## Whole-cell proteome of p62 knockout human Hap1 cells treated with DMSO (rows 1–230 of 7142)

Hap1 is a near-haploid human cell line derived from KBM-7 chronic myeloid leukaemia cells and is widely used for gene knockouts. Here, Hap1 cells lacking the autophagy cargo receptor p62 (SQSTM1) were treated with the vehicle DMSO, and their total proteome was measured after peptide fractionation.

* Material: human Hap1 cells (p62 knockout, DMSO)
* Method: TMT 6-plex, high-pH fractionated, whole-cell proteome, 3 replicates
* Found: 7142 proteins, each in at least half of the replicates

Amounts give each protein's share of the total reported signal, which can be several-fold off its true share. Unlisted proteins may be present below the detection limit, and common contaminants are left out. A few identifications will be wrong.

1. AHNAK, Neuroblast differentiation-associated protein AHNAK [Q09666]; 0.52%
2. MKI67, Proliferation marker protein Ki-67 [P46013]; 0.42%
3. EEF1A1/EEF1A1P5, Elongation factor 1-alpha 1 [P68104]; 0.32%
4. HSPA8, Heat shock cognate 71 kDa protein [P11142]; 0.31%
5. MYH9, Myosin-9 [P35579]; 0.3%
6. FLNA, Filamin-A [P21333]; 0.29%
7. HSP90AB1, Heat shock protein HSP 90-beta [P08238]; 0.29%
8. ACTB, Actin, cytoplasmic 1 [P60709]; 0.29%
9. PRKDC, DNA-dependent protein kinase catalytic subunit [P78527]; 0.28%
10. EEF2, Elongation factor 2 [P13639]; 0.27%
11. PKM, Pyruvate kinase PKM [P14618]; 0.24%
12. DYNC1H1, Cytoplasmic dynein 1 heavy chain 1 [Q14204]; 0.23%
13. TUBB4B, Tubulin beta-4B chain [P68371]; 0.22%
14. H1-2, Histone H1.2 [P16403]; 0.21%
15. MAP1B, Microtubule-associated protein 1B [P46821]; 0.21%
16. HSPD1, 60 kDa heat shock protein, mitochondrial [P10809]; 0.21%
17. H2BC5/H2BC14/H2BC15/…, Histone H2B type 1-D [P58876]; 0.2%
18. ENO1, Alpha-enolase [P06733]; 0.19%
19. PGK1, Phosphoglycerate kinase 1 [P00558]; 0.19%
20. CANX, Calnexin [P27824]; 0.19%
21. H4C1, Histone H4 [P62805]; 0.19%
22. TUBA1C, Tubulin alpha-1C chain [Q9BQE3]; 0.18%
23. KTN1, Kinectin [Q86UP2]; 0.18%
24. YWHAE, 14-3-3 protein epsilon [P62258]; 0.17%
25. HSP90AA1, Heat shock protein HSP 90-alpha [P07900]; 0.17%
26. SYNE2, Nesprin-2 [Q8WXH0]; 0.17%
27. TLN1, Talin-1 [Q9Y490]; 0.17%
28. SPTAN1, Spectrin alpha chain, non-erythrocytic 1 [Q13813]; 0.17%
29. PARP1, Poly [ADP-ribose] polymerase 1 [P09874]; 0.17%
30. FASN, Fatty acid synthase [P49327]; 0.17%
31. VIM, Vimentin [P08670]; 0.17%
32. HSPA9, Stress-70 protein, mitochondrial [P38646]; 0.17%
33. HNRNPU, Heterogeneous nuclear ribonucleoprotein U [Q00839]; 0.16%
34. NCL, Nucleolin [P19338]; 0.16%
35. SPTBN1, Spectrin beta chain, non-erythrocytic 1 [Q01082]; 0.16%
36. GAPDH, Glyceraldehyde-3-phosphate dehydrogenase [P04406]; 0.16%
37. ANXA2/ANXA2P2, Annexin A2 [P07355]; 0.15%
38. PRPF8, Pre-mRNA-processing-splicing factor 8 [Q6P2Q9]; 0.15%
39. HSPA5, Endoplasmic reticulum chaperone BiP [P11021]; 0.15%
40. RRBP1, Ribosome-binding protein 1 [Q9P2E9]; 0.15%
41. ATP2A2, Sarcoplasmic/endoplasmic reticulum calcium ATPase 2 [P16615]; 0.15%
42. TPM1, Tropomyosin alpha-1 chain [P09493]; 0.15%
43. HMGB1, High mobility group protein B1 [P09429]; 0.15%
44. CLTC, Clathrin heavy chain 1 [Q00610]; 0.15%
45. NASP, Nuclear autoantigenic sperm protein [P49321]; 0.15%
46. CALD1, Caldesmon [Q05682]; 0.14%
47. TPR, Nucleoprotein TPR [P12270]; 0.14%
48. NPM1, Nucleophosmin [P06748]; 0.14%
49. MAP4, Microtubule-associated protein [E7EVA0]; 0.14%
50. STIP1, Stress-induced-phosphoprotein 1 [P31948]; 0.14%
51. MYH10, Myosin-10 [P35580]; 0.14%
52. RANBP2, E3 SUMO-protein ligase RanBP2 [P49792]; 0.14%
53. CKAP5, Cytoskeleton-associated protein 5 [Q14008]; 0.14%
54. HNRNPM, Heterogeneous nuclear ribonucleoprotein M [P52272]; 0.14%
55. SNRNP200, U5 small nuclear ribonucleoprotein 200 kDa helicase [O75643]; 0.14%
56. CCT3, T-complex protein 1 subunit gamma [P49368]; 0.13%
57. NUMA1, Nuclear mitotic apparatus protein 1 [Q14980]; 0.13%
58. BAZ1B, Tyrosine-protein kinase BAZ1B [Q9UIG0]; 0.13%
59. CCT5, T-complex protein 1 subunit epsilon [P48643]; 0.13%
60. HSP90B1, Endoplasmin [P14625]; 0.13%
61. GCN1, Stalled ribosome sensor GCN1 [Q92616]; 0.13%
62. EIF5B, Eukaryotic translation initiation factor 5B [O60841]; 0.13%
63. MSN, Moesin [P26038]; 0.12%
64. GOLGB1, Golgin subfamily B member 1 [Q14789]; 0.12%
65. NONO, Non-POU domain-containing octamer-binding protein [Q15233]; 0.12%
66. DDX21, Nucleolar RNA helicase 2 [Q9NR30]; 0.12%
67. HSPH1, Heat shock protein 105 kDa [Q92598]; 0.12%
68. HNRNPA2B1, Heterogeneous nuclear ribonucleoproteins A2/B1 [P22626]; 0.12%
69. LRPPRC, Leucine-rich PPR motif-containing protein, mitochondrial [P42704]; 0.12%
70. XRCC6, X-ray repair cross-complementing protein 6 [P12956]; 0.12%
71. FKBP4, Peptidyl-prolyl cis-trans isomerase FKBP4 [Q02790]; 0.12%
72. EIF4G1, Eukaryotic translation initiation factor 4 gamma 1 [Q04637]; 0.12%
73. CALR, Calreticulin [P27797]; 0.12%
74. TOP2A, DNA topoisomerase 2-alpha [P11388]; 0.12%
75. HSPA4, Heat shock 70 kDa protein 4 [P34932]; 0.12%
76. AKAP12, A-kinase anchor protein 12 [Q02952]; 0.12%
77. CCT8, T-complex protein 1 subunit theta [P50990]; 0.12%
78. ACTN4, Alpha-actinin-4 [O43707]; 0.12%
79. VCL, Vinculin [P18206]; 0.12%
80. EPRS1, Bifunctional glutamate/proline--tRNA ligase [P07814]; 0.11%
81. LMNA, Prelamin-A/C [P02545]; 0.11%
82. KHSRP, Far upstream element-binding protein 2 [Q92945]; 0.11%
83. PLEC, Plectin [Q15149]; 0.11%
84. EIF3A, Eukaryotic translation initiation factor 3 subunit A [Q14152]; 0.11%
85. YWHAZ, 14-3-3 protein zeta/delta [P63104]; 0.11%
86. HNRNPL, Heterogeneous nuclear ribonucleoprotein L [P14866]; 0.11%
87. HNRNPC, Heterogeneous nuclear ribonucleoproteins C1/C2 [P07910]; 0.11%
88. EIF4A1, Eukaryotic initiation factor 4A-I [P60842]; 0.11%
89. ATP1A1, Sodium/potassium-transporting ATPase subunit alpha-1 [P05023]; 0.11%
90. ALDOA, Fructose-bisphosphate aldolase A [P04075]; 0.11%
91. LMNB1, Lamin-B1 [P20700]; 0.11%
92. IQGAP1, Ras GTPase-activating-like protein IQGAP1 [P46940]; 0.11%
93. TKT, Transketolase [P29401]; 0.1%
94. HNRNPD, Heterogeneous nuclear ribonucleoprotein D0 [Q14103]; 0.1%
95. SMC1A, Structural maintenance of chromosomes protein 1A [Q14683]; 0.1%
96. HSPA1B/HSPA1A, Heat shock 70 kDa protein 1B [P0DMV9]; 0.1%
97. KIF5B, Kinesin-1 heavy chain [P33176]; 0.1%
98. HMGB2, High mobility group protein B2 [P26583]; 0.1%
99. PDIA4, Protein disulfide-isomerase A4 [P13667]; 0.1%
100. TOP1, DNA topoisomerase 1 [P11387]; 0.1%
101. DHX9, ATP-dependent RNA helicase A [Q08211]; 0.1%
102. VDAC1, Non-selective voltage-gated ion channel VDAC1 [P21796]; 0.1%
103. EEA1, Early endosome antigen 1 [Q15075]; 0.099%
104. RPL4, Large ribosomal subunit protein uL4 [P36578]; 0.099%
105. SERBP1, SERPINE1 mRNA-binding protein 1 [Q8NC51]; 0.099%
106. HNRNPK, Heterogeneous nuclear ribonucleoprotein K [P61978]; 0.099%
107. PRDX1, Peroxiredoxin-1 [Q06830]; 0.099%
108. PRRC2C, Protein PRRC2C [Q9Y520]; 0.099%
109. SFPQ, Splicing factor, proline- and glutamine-rich [P23246]; 0.098%
110. KIF4A, Chromosome-associated kinesin KIF4A [O95239]; 0.098%
111. XRCC5, X-ray repair cross-complementing protein 5 [P13010]; 0.098%
112. HDLBP, Vigilin [Q00341]; 0.097%
113. CHD4, Chromodomain-helicase-DNA-binding protein 4 [Q14839]; 0.097%
114. P4HB, Protein disulfide-isomerase [P07237]; 0.097%
115. GDI2, Rab GDP dissociation inhibitor beta [P50395]; 0.096%
116. VCP, Transitional endoplasmic reticulum ATPase [P55072]; 0.096%
117. H3C1/H3C15/H3-4, Histone H3.1 [P68431]; 0.096%
118. PPIA, Peptidyl-prolyl cis-trans isomerase A [P62937]; 0.096%
119. UBA1, Ubiquitin-like modifier-activating enzyme 1 [P22314]; 0.095%
120. NNT, NAD(P) transhydrogenase, mitochondrial [Q13423]; 0.095%
121. HNRNPA3, Heterogeneous nuclear ribonucleoprotein A3 [P51991]; 0.095%
122. TOP2B, DNA topoisomerase 2-beta [Q02880]; 0.094%
123. TPM3, Tropomyosin alpha-3 chain [P06753]; 0.094%
124. ATP5F1B, ATP synthase F(1) complex subunit beta, mitochondrial [P06576]; 0.094%
125. CCT2, T-complex protein 1 subunit beta [P78371]; 0.094%
126. SND1, Staphylococcal nuclease domain-containing protein 1 [Q7KZF4]; 0.093%
127. FLNB, Filamin-B [O75369]; 0.093%
128. H2AC7, Histone H2A type 1-D [P20671]; 0.093%
129. SMC3, Structural maintenance of chromosomes protein 3 [Q9UQE7]; 0.092%
130. IGF2R, Cation-independent mannose-6-phosphate receptor [P11717]; 0.092%
131. CCT7, T-complex protein 1 subunit eta [Q99832]; 0.092%
132. SF3B1, Splicing factor 3B subunit 1 [O75533]; 0.092%
133. SMARCA5, SWI/SNF-related matrix-associated actin-dependent regulator of chromatin subfamily A member 5 [O60264]; 0.091%
134. DNMT1, DNA (cytosine-5)-methyltransferase 1 [P26358]; 0.091%
135. TFRC, Transferrin receptor protein 1 [P02786]; 0.091%
136. CSE1L, Exportin-2 [P55060]; 0.09%
137. VDAC2, Non-selective voltage-gated ion channel VDAC2 [P45880]; 0.09%
138. PSIP1, PC4 and SFRS1-interacting protein [O75475]; 0.089%
139. SMC2, Structural maintenance of chromosomes protein 2 [O95347]; 0.089%
140. NME2, Nucleoside diphosphate kinase B [P22392]; 0.088%
141. DDX5, Probable ATP-dependent RNA helicase DDX5 [P17844]; 0.088%
142. RPL3, Large ribosomal subunit protein uL3 [P39023]; 0.087%
143. PPA1, Inorganic pyrophosphatase [Q15181]; 0.086%
144. ATP5F1A, ATP synthase F(1) complex subunit alpha, mitochondrial [P25705]; 0.086%
145. KPNB1, Importin subunit beta-1 [Q14974]; 0.085%
146. CFL1, Cofilin-1 [P23528]; 0.085%
147. RPL5, Large ribosomal subunit protein uL18 [P46777]; 0.085%
148. FUBP1, Far upstream element-binding protein 1 [Q96AE4]; 0.084%
149. TCP1, T-complex protein 1 subunit alpha [P17987]; 0.084%
150. IPO5, Importin-5 [O00410]; 0.084%
151. BCAP31, B-cell receptor-associated protein 31 [P51572]; 0.084%
152. ACLY, ATP-citrate synthase [P53396]; 0.083%
153. HNRNPA1/HNRNPA1L3, Heterogeneous nuclear ribonucleoprotein A1 [P09651]; 0.083%
154. XPO1, Exportin-1 [O14980]; 0.083%
155. SLC25A6, ADP/ATP translocase 3 [P12236]; 0.083%
156. RIF1, Telomere-associated protein RIF1 [Q5UIP0]; 0.083%
157. SYNCRIP, Heterogeneous nuclear ribonucleoprotein Q [O60506]; 0.082%
158. ILF3, Interleukin enhancer-binding factor 3 [Q12906]; 0.081%
159. AARS1, Alanine--tRNA ligase, cytoplasmic [P49588]; 0.081%
160. PABPC1/PABPC3, Polyadenylate-binding protein 1 [P11940]; 0.081%
161. TRIM28, Transcription intermediary factor 1-beta [Q13263]; 0.081%
162. SF3B2, Splicing factor 3B subunit 2 [Q13435]; 0.081%
163. PDIA3, Protein disulfide-isomerase A3 [P30101]; 0.08%
164. LDHB, L-lactate dehydrogenase B chain [P07195]; 0.08%
165. PLS3, Plastin-3 [P13797]; 0.08%
166. CAST, Calpastatin [P20810]; 0.08%
167. RPL8, Large ribosomal subunit protein uL2 [P62917]; 0.08%
168. HUWE1, E3 ubiquitin-protein ligase HUWE1 [Q7Z6Z7]; 0.079%
169. ANXA6, Annexin A6 [P08133]; 0.078%
170. TMPO, Lamina-associated polypeptide 2, isoform alpha [P42166]; 0.078%
171. GTF2I, General transcription factor II-I [P78347]; 0.078%
172. RSL1D1, Ribosomal L1 domain-containing protein 1 [O76021]; 0.077%
173. RPS2, Small ribosomal subunit protein uS5 [P15880]; 0.077%
174. SAFB, Scaffold attachment factor B1 [Q15424]; 0.077%
175. MTHFD1, C-1-tetrahydrofolate synthase, cytoplasmic [P11586]; 0.077%
176. DDX18, ATP-dependent RNA helicase DDX18 [Q9NVP1]; 0.077%
177. SMC4, Structural maintenance of chromosomes protein 4 [Q9NTJ3]; 0.076%
178. RPS3A, Small ribosomal subunit protein eS1 [P61247]; 0.076%
179. EIF3B, Eukaryotic translation initiation factor 3 subunit B [P55884]; 0.076%
180. RPS3, Small ribosomal subunit protein uS3 [P23396]; 0.076%
181. SSB, Lupus La protein [P05455]; 0.076%
182. USP9X, Ubiquitin carboxyl-terminal hydrolase 9X [Q93008]; 0.076%
183. UCHL1, Ubiquitin carboxyl-terminal hydrolase isozyme L1 [P09936]; 0.075%
184. NES, Nestin [P48681]; 0.075%
185. MCM5, DNA replication licensing factor MCM5 [P33992]; 0.075%
186. MATR3, Matrin-3 [A8MXP9]; 0.075%
187. LMNB2, Lamin-B2 [Q03252]; 0.074%
188. TCOF1, Treacle protein [Q13428]; 0.074%
189. HDGF, Hepatoma-derived growth factor [P51858]; 0.074%
190. CACYBP, Calcyclin-binding protein [Q9HB71]; 0.074%
191. CKAP4, Cytoskeleton-associated protein 4 [Q07065]; 0.073%
192. RPN1, Dolichyl-diphosphooligosaccharide--protein glycosyltransferase subunit 1 [P04843]; 0.073%
193. EZR, Ezrin [P15311]; 0.072%
194. NOP56, Nucleolar protein 56 [O00567]; 0.072%
195. IMMT, MICOS complex subunit MIC60 [Q16891]; 0.072%
196. NAA15, N-alpha-acetyltransferase 15, NatA auxiliary subunit [Q9BXJ9]; 0.072%
197. SUPT16H, FACT complex subunit SPT16 [Q9Y5B9]; 0.071%
198. SMARCC1, SWI/SNF complex subunit SMARCC1 [Q92922]; 0.071%
199. AHCTF1, Protein ELYS [Q8WYP5]; 0.071%
200. PGAM1, Phosphoglycerate mutase 1 [P18669]; 0.071%
201. LETM1, Mitochondrial proton/calcium exchanger protein [O95202]; 0.071%
202. MIA3, Transport and Golgi organization protein 1 homolog [Q5JRA6]; 0.071%
203. EEF1G, Elongation factor 1-gamma [P26641]; 0.07%
204. TOMM70, Mitochondrial import receptor subunit TOM70 [O94826]; 0.07%
205. DDB1, DNA damage-binding protein 1 [Q16531]; 0.07%
206. COPA, Coatomer subunit alpha [P53621]; 0.07%
207. DHX15, ATP-dependent RNA helicase DHX15 [O43143]; 0.07%
208. TARS1, Threonine--tRNA ligase 1, cytoplasmic [P26639]; 0.07%
209. YWHAQ, 14-3-3 protein theta [P27348]; 0.07%
210. AHCY, Adenosylhomocysteinase [P23526]; 0.07%
211. RPL17, Large ribosomal subunit protein uL22 [P18621]; 0.07%
212. MDH2, Malate dehydrogenase, mitochondrial [P40926]; 0.07%
213. DDX46, Probable ATP-dependent RNA helicase DDX46 [A0A0C4DG89]; 0.069%
214. HNRNPH1, Heterogeneous nuclear ribonucleoprotein H [P31943]; 0.069%
215. DNAJC7, DnaJ homolog subfamily C member 7 [Q99615]; 0.069%
216. AFG3L2, Mitochondrial inner membrane m-AAA protease component AFG3L2 [Q9Y4W6]; 0.069%
217. RACK1, Small ribosomal subunit protein RACK1 [P63244]; 0.069%
218. GSTP1, Glutathione S-transferase P [P09211]; 0.068%
219. EFTUD2, 116 kDa U5 small nuclear ribonucleoprotein component [Q15029]; 0.068%
220. CCT4, T-complex protein 1 subunit delta [P50991]; 0.068%
221. TCERG1, Transcription elongation regulator 1 [O14776]; 0.068%
222. MTDH, Protein LYRIC [Q86UE4]; 0.068%
223. PA2G4, Proliferation-associated protein 2G4 [Q9UQ80]; 0.068%
224. RBMX, RNA-binding motif protein, X chromosome [P38159]; 0.067%
225. CKB, Creatine kinase B-type [P12277]; 0.067%
226. RPL7A, Large ribosomal subunit protein eL8 [P62424]; 0.067%
227. CCT6A, T-complex protein 1 subunit zeta [P40227]; 0.067%
228. RPS27A/UBC, Ubiquitin-ribosomal protein eS31 fusion protein [P62979]; 0.066%
229. MDN1, Midasin [Q9NU22]; 0.066%
230. RPS4X, Small ribosomal subunit protein eS4, X isoform [P62701]; 0.066%

The top of the list is dominated by large cytoskeletal and scaffold proteins (AHNAK, filamin A, non-muscle myosin 9), chaperones, translation elongation factors and glycolytic enzymes, as expected for proliferating cultured cells. The proliferation marker Ki-67 ranks near the top, consistent with a rapidly dividing line. Values are each protein's share of the total measured signal, not absolute amounts.